ROHU_024704 Ras GTPase-activating IQGAP1 in Labeo rohita

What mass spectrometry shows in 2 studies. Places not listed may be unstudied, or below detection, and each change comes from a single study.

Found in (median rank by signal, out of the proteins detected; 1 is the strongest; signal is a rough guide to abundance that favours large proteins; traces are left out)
• intestine [no. 170 of 2000 (1 study)]
• kidney [no. 160 of 820 (1 study)]
• kidney (Labeo rohita with Edwardsiella tarda) [no. 350 of 660 (1 study)]